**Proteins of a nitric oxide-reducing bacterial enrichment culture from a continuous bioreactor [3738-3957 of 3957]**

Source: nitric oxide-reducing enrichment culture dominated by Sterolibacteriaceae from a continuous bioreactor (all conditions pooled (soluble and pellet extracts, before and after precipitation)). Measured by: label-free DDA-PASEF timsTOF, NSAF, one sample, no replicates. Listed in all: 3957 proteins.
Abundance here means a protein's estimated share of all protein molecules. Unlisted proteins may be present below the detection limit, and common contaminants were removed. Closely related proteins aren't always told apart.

3738. OEL88_06340 – MotA/TolQ/ExbB proton channel family protein [bin5]: 8.7 ppm
3739. OHM77_12045 – UDP-3-O-acyl-N-acetylglucosamine deacetylase [bin1]: 8.7 ppm
3740. OEL86_04955 – methionine--tRNA ligase [bin6]: 8.6 ppm
3741. OEL49_00590 – DNA helicase RecQ [bin7]: 8.6 ppm
3742. OEL83_17355 – methylmalonyl-CoA mutase [bin3]: 8.6 ppm
3743. OEL88_08845 – phosphoenolpyruvate carboxykinase (GTP) [bin5]: 8.6 ppm
3744. OHM77_10205 – alpha-ribazole phosphatase family protein [bin1]: 8.6 ppm
3745. OEL83_19995 – isocitrate dehydrogenase (NADP(+)) [bin3]: 8.5 ppm
3746. OEL83_15630 – glycogen/starch/alpha-glucan phosphorylase [bin3]: 8.4 ppm
3747. OHM77_13260 – response regulator [bin1]: 8.4 ppm
3748. OHM77_03530 – CysB family HTH-type transcriptional regulator [bin1]: 8.4 ppm
3749. OEL49_11100 – methyl-accepting chemotaxis protein [bin7]: 8.4 ppm
3750. OEL88_16110 – SDR family oxidoreductase [bin5]: 8.4 ppm
3751. OHM77_02255 – arsenosugar biosynthesis radical SAM protein ArsS [bin1]: 8.3 ppm
3752. OEL83_17405 – GNAT family N-acetyltransferase [bin3]: 8.3 ppm
3753. OEL86_08760 – adenylate/guanylate cyclase domain-containing protein [bin6]: 8.3 ppm
3754. OEL83_19140 – Mrp/NBP35 family ATP-binding protein [bin3]: 8.3 ppm
3755. OEL83_11705 – imidazole glycerol phosphate synthase subunit HisF [bin3]: 8.3 ppm
3756. OEL83_17510 – glutamate synthase large subunit [bin3]: 8.2 ppm
3757. OEL49_00140 – molecular chaperone HtpG [bin7]: 8.2 ppm
3758. OEL86_15930 – FAD-dependent oxidoreductase [bin6]: 8.2 ppm
3759. OEL86_05900 – DegT/DnrJ/EryC1/StrS family aminotransferase [bin6]: 8.2 ppm
3760. OEL83_04875 – DUF4815 domain-containing protein [bin3]: 8.2 ppm
3761. OEL83_18255 – molybdopterin-guanine dinucleotide biosynthesis protein B [bin3]: 8.1 ppm
3762. OEL86_12385 – adenylate/guanylate cyclase domain-containing protein [bin6]: 8.1 ppm
3763. OEL83_01545 – dihydroorotate dehydrogenase-like protein [bin3]: 8 ppm
3764. OEL88_04350 – primosomal protein N' [bin5]: 8 ppm
3765. OEL90_01285 – electron transport complex subunit RsxC [bin4]: 8 ppm
3766. OEL83_06355 – hydroxylamine reductase [bin3]: 7.9 ppm
3767. OEL86_01480 – UvrD-helicase domain-containing protein [bin6]: 7.9 ppm
3768. OHM77_12275 – hydrogenase 4 subunit B [bin1]: 7.8 ppm
3769. OEL88_12185 – hydrogenase 4 subunit B [bin5]: 7.8 ppm
3770. OEL88_12675 – single-stranded-DNA-specific exonuclease RecJ [bin5]: 7.8 ppm
3771. OEL83_01710 – 3-hydroxyacyl-CoA dehydrogenase/enoyl-CoA hydratase family protein [bin3]: 7.7 ppm
3772. OEL49_01770 – adenylosuccinate lyase [bin7]: 7.7 ppm
3773. OEL90_11215 – DMT family transporter [bin4]: 7.7 ppm
3774. OEL83_18770 – acyl-CoA dehydrogenase family protein [bin3]: 7.6 ppm
3775. OEL90_02215 – 5'-nucleotidase C-terminal domain-containing protein [bin4]: 7.6 ppm
3776. OEL83_12790 – lipid A export permease/ATP-binding protein MsbA [bin3]: 7.6 ppm
3777. OHM77_02225 – Uncharacterized protein: 7.6 ppm
3778. OEL90_03590 – tRNA uridine-5-carboxymethylaminomethyl(34) synthesis GTPase MnmE [bin4]: 7.6 ppm
3779. OEL83_03340 – hypothetical protein [bin3]: 7.6 ppm
3780. OEL90_01445 – asparagine--tRNA ligase [bin4]: 7.6 ppm
3781. OHM77_04745 – carbohydrate porin [bin1]: 7.6 ppm
3782. OHM77_12430 – glycosyltransferase [bin1]: 7.5 ppm
3783. OHM77_13415 – NADH-quinone oxidoreductase subunit NuoH [bin1]: 7.5 ppm
3784. OEL83_06655 – hypothetical protein [bin3]: 7.5 ppm
3785. OEL88_02115 – class I SAM-dependent methyltransferase [bin5]: 7.5 ppm
3786. OEL83_08315 – pilus assembly protein PilM [bin3]: 7.5 ppm
3787. OEL88_04355 – uroporphyrinogen decarboxylase [bin5]: 7.5 ppm
3788. OEL49_08885 – glutamate--ammonia ligase [bin7]: 7.5 ppm
3789. OEL83_10670 – iron-containing alcohol dehydrogenase family protein [bin3]: 7.4 ppm
3790. OEL86_03605 – NADH-quinone oxidoreductase subunit NuoH [bin6]: 7.4 ppm
3791. OEL20_05985 – NADH-quinone oxidoreductase subunit NuoH [bin2]: 7.3 ppm
3792. OEL88_15140 – translation elongation factor 4 [bin5]: 7.3 ppm
3793. OEL83_16035 – indolepyruvate ferredoxin oxidoreductase subunit alpha [bin3]: 7.3 ppm
3794. OEL88_02000 – polysaccharide biosynthesis protein [bin5]: 7.2 ppm
3795. OEL53_18655 – IMP dehydrogenase [bin8]: 7.2 ppm
3796. OEL83_16180 – retention module-containing protein [bin3]: 7.2 ppm
3797. OEL86_14080 – DUF4395 domain-containing protein [bin6]: 7.2 ppm
3798. OEL88_14350 – DNA mismatch repair protein MutS [bin5]: 7.1 ppm
3799. OEL83_03665 – alanine dehydrogenase [bin3]: 7.1 ppm
3800. OEL88_04310 – hypothetical protein [bin5]: 7.1 ppm
3801. OEL83_10865 – anthranilate synthase component I [bin3]: 7.1 ppm
3802. OEL20_14055 – UvrD-helicase domain-containing protein [bin2]: 7 ppm
3803. OHM77_10035 – ABC transporter ATP-binding protein [bin1]: 7 ppm
3804. OEL88_12025 – bifunctional [glutamate--ammonia ligase]-adenylyl-L-tyrosine phosphorylase/[glutamate--ammonia-ligase] adenylyltransferase [bin5]: 6.9 ppm
3805. OEL90_14420 – YgeY family selenium metabolism-linked hydrolase [bin4]: 6.9 ppm
3806. OEL86_15500 – EAL domain-containing protein [bin6]: 6.9 ppm
3807. OEL88_02270 – efflux RND transporter permease subunit [bin5]: 6.9 ppm
3808. OEL88_01380 – DNA polymerase III subunit alpha [bin5]: 6.9 ppm
3809. OEL90_00045 – ribonuclease Y [bin4]: 6.8 ppm
3810. OEL83_18585 – hypothetical protein [bin3]: 6.8 ppm
3811. OEL49_00755 – heme d1 biosynthesis radical SAM protein NirJ [bin7]: 6.8 ppm
3812. OEL49_10735 – DUF3683 domain-containing protein [bin7]: 6.8 ppm
3813. OEL83_08570 – hemerythrin domain-containing protein [bin3]: 6.8 ppm
3814. OEL90_05340 – flagellin [bin4]: 6.7 ppm
3815. OHM77_08070 – BPSS1780 family membrane protein [bin1]: 6.7 ppm
3816. OEL88_13505 – CHAT domain-containing protein [bin5]: 6.7 ppm
3817. OEL86_16430 – DUF4384 domain-containing protein [bin6]: 6.7 ppm
3818. OEL49_16410 – phosphoribosylformylglycinamidine synthase [bin7]: 6.6 ppm
3819. OHM77_09505 – UvrD-helicase domain-containing protein [bin1]: 6.6 ppm
3820. OHM77_00565 – ABC transporter permease [bin1]: 6.6 ppm
3821. OEL86_13565 – methylcrotonoyl-CoA carboxylase [bin6]: 6.6 ppm
3822. OEL90_10430 – ABC transporter substrate-binding protein [bin4]: 6.5 ppm
3823. OEL86_07815 – tetrathionate reductase family octaheme c-type cytochrome [bin6]: 6.5 ppm
3824. OEL53_15010 – methylmalonyl-CoA mutase family protein [bin8]: 6.5 ppm
3825. OHM77_01540 – polysulfide reductase NrfD [bin1]: 6.5 ppm
3826. OHM77_05570 – flagellar hook-associated protein FlgL [bin1]: 6.5 ppm
3827. OEL88_00870 – methylmalonyl-CoA mutase family protein [bin5]: 6.5 ppm
3828. OEL83_13245 – ABC transporter ATP-binding protein [bin3]: 6.4 ppm
3829. OEL20_07835 – methylmalonyl-CoA mutase family protein [bin2]: 6.4 ppm
3830. OHM77_07290 – NACHT C-terminal Alpha/Beta 2 domain-containing protein: 6.4 ppm
3831. OEL49_17130 – beta-ketoacyl-ACP synthase II [bin7]: 6.4 ppm
3832. OEL90_11850 – hypothetical protein [bin4]: 6.4 ppm
3833. OHM77_09470 – Alpha/beta hydrolase: 6.3 ppm
3834. OEL20_00865 – Hpt domain-containing protein [bin2]: 6.3 ppm
3835. OEL20_16725 – aminomethyl-transferring glycine dehydrogenase [bin2]: 6.2 ppm
3836. OEL20_09305 – N-acetylmuramoyl-L-alanine amidase [bin2]: 6.2 ppm
3837. OHM77_12095 – monovalent cation:proton antiporter-2 (CPA2) family protein [bin1]: 6.2 ppm
3838. OEL20_12860 – serine--tRNA ligase [bin2]: 6.2 ppm
3839. OEL86_13490 – serine--tRNA ligase [bin6]: 6.1 ppm
3840. OEL90_05115 – homocysteine synthase [bin4]: 6.1 ppm
3841. OEL20_12770 – GGDEF domain-containing response regulator [bin2]: 6.1 ppm
3842. OHM77_10920 – Wzy polymerase domain-containing protein [bin1]: 6.1 ppm
3843. OEL53_06525 – ATP-binding cassette domain-containing protein [bin8]: 6.1 ppm
3844. OEL88_01060 – efflux RND transporter permease subunit [bin5]: 6.1 ppm
3845. OEL83_12300 – UTP--glucose-1-phosphate uridylyltransferase GalU [bin3]: 6 ppm
3846. OEL83_00475 – 4-hydroxy-tetrahydrodipicolinate synthase [bin3]: 6 ppm
3847. OHM77_01010 – Wadjet protein JetD C-terminal domain-containing protein: 6 ppm
3848. OEL90_00900 – pyruvate, phosphate dikinase [bin4]: 5.9 ppm
3849. OHM77_01135 – Uncharacterized protein: 5.9 ppm
3850. OEL49_16160 – FecR family protein [bin7]: 5.9 ppm
3851. OHM77_02985 – HipA domain-containing protein [bin1]: 5.9 ppm
3852. OEL88_04540 – tRNA uridine-5-carboxymethylaminomethyl(34) synthesis GTPase MnmE [bin5]: 5.8 ppm
3853. OEL88_01410 – NADP-dependent malic enzyme [bin5]: 5.8 ppm
3854. OHM77_02445 – potassium transporter Kup [bin1]: 5.8 ppm
3855. OHM77_08930 – ATP-binding protein [bin1]: 5.7 ppm
3856. OHM77_04960 – CobD/CbiB family protein [bin1]: 5.7 ppm
3857. OEL90_01995 – endopeptidase La [bin4]: 5.6 ppm
3858. OEL20_11030 – CobD/CbiB family protein [bin2]: 5.6 ppm
3859. OEL86_14485 – methylmalonyl-CoA mutase family protein [bin6]: 5.6 ppm
3860. OEL83_17725 – universal stress protein [bin3]: 5.6 ppm
3861. OEL53_03565 – glutamate--tRNA ligase [bin8]: 5.5 ppm
3862. OEL83_03945 – PAS domain S-box protein [bin3]: 5.5 ppm
3863. OEL83_17215 – hypothetical protein [bin3]: 5.5 ppm
3864. OEL88_07300 – heavy metal translocating P-type ATPase [bin5]: 5.4 ppm
3865. OEL83_10340 – nucleoside hydrolase [bin3]: 5.4 ppm
3866. OEL90_13885 – glutamate--tRNA ligase [bin4]: 5.4 ppm
3867. OEL83_00325 – VWA domain-containing protein [bin3]: 5.3 ppm
3868. OEL83_18970 – endolytic transglycosylase MltG [bin3]: 5.3 ppm
3869. OEL49_07940 – KpsF/GutQ family sugar-phosphate isomerase [bin7]: 5.3 ppm
3870. OEL20_08260 – malate dehydrogenase [bin2]: 5.3 ppm
3871. OEL86_11080 – malate dehydrogenase [bin6]: 5.3 ppm
3872. OEL83_20320 – NADH-quinone oxidoreductase subunit NuoH [bin3]: 5.3 ppm
3873. OEL88_05165 – EAL domain-containing protein [bin5]: 5.3 ppm
3874. OEL83_16215 – DNA polymerase III subunit alpha [bin3]: 5.2 ppm
3875. OHM77_08740 – Phage tail protein (Tail_P2_I): 5.2 ppm
3876. OEL83_13385 – biotin attachment protein [bin3]: 5.2 ppm
3877. OEL53_14385 – replicative DNA helicase [bin8]: 5.1 ppm
3878. OEL86_09830 – ABC transporter substrate-binding protein [bin6]: 5.1 ppm
3879. OEL53_03835 – PAS domain S-box protein [bin8]: 5.1 ppm
3880. OEL86_07440 – cache domain-containing protein [bin6]: 5.1 ppm
3881. OEL86_15670 – DNA mismatch repair protein MutS [bin6]: 5.1 ppm
3882. OEL53_13200 – flagellar biosynthesis protein FlhA [bin8]: 5.1 ppm
3883. OEL86_12450 – EAL domain-containing protein [bin6]: 5.1 ppm
3884. OEL20_18855 – M3 family metallopeptidase [bin2]: 5.1 ppm
3885. OEL49_02330 – EAL domain-containing protein [bin7]: 5 ppm
3886. OEL49_01540 – cache domain-containing protein [bin7]: 4.9 ppm
3887. OEL49_14960 – peptide chain release factor 3 [bin7]: 4.9 ppm
3888. OEL83_02210 – glucose-6-phosphate isomerase [bin3]: 4.9 ppm
3889. OEL53_16845 – pyruvate, phosphate dikinase [bin8]: 4.9 ppm
3890. OEL88_16610 – EAL domain-containing protein [bin5]: 4.9 ppm
3891. OEL88_01430 – UvrD-helicase domain-containing protein [bin5]: 4.9 ppm
3892. OEL88_04710 – hypothetical protein [bin5]: 4.8 ppm
3893. OHM77_04565 – iron ABC transporter permease [bin1]: 4.8 ppm
3894. OEL49_16240 – exodeoxyribonuclease V subunit gamma [bin7]: 4.8 ppm
3895. OEL88_09840 – UvrD-helicase domain-containing protein [bin5]: 4.7 ppm
3896. OEL83_08635 – aldo/keto reductase [bin3]: 4.7 ppm
3897. OEL83_10620 – aspartate-semialdehyde dehydrogenase [bin3]: 4.7 ppm
3898. OEL83_13845 – hypothetical protein [bin3]: 4.6 ppm
3899. OEL83_06680 – LPS assembly protein LptD [bin3]: 4.5 ppm
3900. OEL88_09220 – ABC transporter substrate-binding protein [bin5]: 4.5 ppm
3901. OEL83_08160 – PAS domain S-box protein [bin3]: 4.5 ppm
3902. OEL83_08680 – PilT/PilU family type 4a pilus ATPase [bin3]: 4.5 ppm
3903. OEL88_10515 – succinyldiaminopimelate transaminase [bin5]: 4.4 ppm
3904. OEL49_17095 – translation elongation factor 4 [bin7]: 4.4 ppm
3905. OEL83_19460 – bifunctional 3,4-dihydroxy-2-butanone-4-phosphate synthase/GTP cyclohydrolase II [bin3]: 4.4 ppm
3906. OEL83_03490 – hypothetical protein [bin3]: 4.3 ppm
3907. OEL20_02395 – class I SAM-dependent methyltransferase [bin2]: 4.3 ppm
3908. OEL20_05945 – histidine kinase [bin2]: 4.3 ppm
3909. OEL90_04245 – serine hydroxymethyltransferase [bin4]: 4.3 ppm
3910. OEL83_16940 – serine hydroxymethyltransferase [bin3]: 4.2 ppm
3911. OEL20_10190 – EAL domain-containing protein [bin2]: 4.2 ppm
3912. OEL90_01715 – 3-phosphoshikimate 1-carboxyvinyltransferase [bin4]: 4.2 ppm
3913. OHM77_11155 – M23 family metallopeptidase [bin1]: 4.1 ppm
3914. OHM77_08745 – putative baseplate assembly protein [bin1]: 4.1 ppm
3915. OEL90_04150 – V-type ATP synthase subunit I [bin4]: 4.1 ppm
3916. OEL88_09135 – O-acetylhomoserine aminocarboxypropyltransferase [bin5]: 4.1 ppm
3917. OEL90_01980 – trigger factor [bin4]: 4.1 ppm
3918. OEL83_12645 – protein TolB [bin3]: 4.1 ppm
3919. OEL90_10615 – carbamoyl-phosphate synthase large subunit [bin4]: 4.1 ppm
3920. OEL83_02270 – protein translocase subunit SecD [bin3]: 4.1 ppm
3921. OEL20_18030 – DNA mismatch repair protein MutS [bin2]: 4.1 ppm
3922. OEL49_16565 – propionate--CoA ligase [bin7]: 4.1 ppm
3923. OEL90_08970 – ABC transporter substrate-binding protein [bin4]: 4 ppm
3924. OEL53_07230 – PAS-domain containing protein [bin8]: 4 ppm
3925. OEL88_08025 – phenylacetate--CoA ligase [bin5]: 4 ppm
3926. OHM77_13080 – cbb3-type cytochrome c oxidase subunit I [bin1]: 4 ppm
3927. OEL88_05350 – histidine kinase [bin5]: 4 ppm
3928. OEL83_02765 – type I glutamate--ammonia ligase [bin3]: 4 ppm
3929. OEL83_01985 – aconitate hydratase AcnA [bin3]: 3.9 ppm
3930. OHM77_13055 – cbb3-type cytochrome c oxidase subunit I [bin1]: 3.8 ppm
3931. OEL88_02990 – cbb3-type cytochrome c oxidase subunit I [bin5]: 3.8 ppm
3932. OEL49_15125 – transcription-repair coupling factor [bin7]: 3.8 ppm
3933. OEL49_06140 – flagellar biosynthesis protein FlhA [bin7]: 3.8 ppm
3934. OEL83_04045 – molybdopterin-dependent oxidoreductase [bin3]: 3.8 ppm
3935. OEL86_07760 – branched-chain amino acid ABC transporter substrate-binding protein [bin6]: 3.7 ppm
3936. OEL83_14710 – insulinase family protein [bin3]: 3.6 ppm
3937. OEL88_15955 – EAL domain-containing protein [bin5]: 3.6 ppm
3938. OEL90_04840 – nucleoside triphosphate pyrophosphohydrolase [bin4]: 3.6 ppm
3939. OEL83_20090 – DUF5801 domain-containing protein [bin3]: 3.5 ppm
3940. OEL20_15715 – trehalose-6-phosphate synthase [bin2]: 3.5 ppm
3941. OEL83_02540 – tetratricopeptide repeat protein [bin3]: 3.5 ppm
3942. OHM77_02145 – O-antigen ligase domain-containing protein: 3.5 ppm
3943. OEL83_03345 – SPFH domain-containing protein [bin3]: 3.4 ppm
3944. OEL86_14075 – EAL domain-containing protein [bin6]: 3.3 ppm
3945. OEL86_17860 – heavy metal translocating P-type ATPase [bin6]: 3.2 ppm
3946. OEL88_06170 – methyl-accepting chemotaxis protein [bin5]: 3.2 ppm
3947. OHM77_08750 – putative baseplate assembly protein [bin1]: 3.1 ppm
3948. OEL86_12545 – PAS domain S-box protein [bin6]: 2.9 ppm
3949. OEL83_03215 – PAS domain S-box protein [bin3]: 2.8 ppm
3950. OEL83_04915 – DUF6079 family protein [bin3]: 2.8 ppm
3951. OHM77_06645 – radical SAM protein [bin1]: 2.7 ppm
3952. OEL83_14565 – hypothetical protein [bin3]: 2.7 ppm
3953. OEL83_12370 – type IV-A pilus assembly ATPase PilB [bin3]: 2.4 ppm
3954. OEL83_21085 – molybdopterin-dependent oxidoreductase [bin3]: 2.3 ppm
3955. OEL90_01555 – beta-propeller domain-containing protein [bin4]: 2.2 ppm
3956. OEL83_13470 – ABC transporter transmembrane domain-containing protein [bin3]: 2 ppm
3957. OEL83_18555 – efflux RND transporter permease subunit [bin3]: 1.6 ppm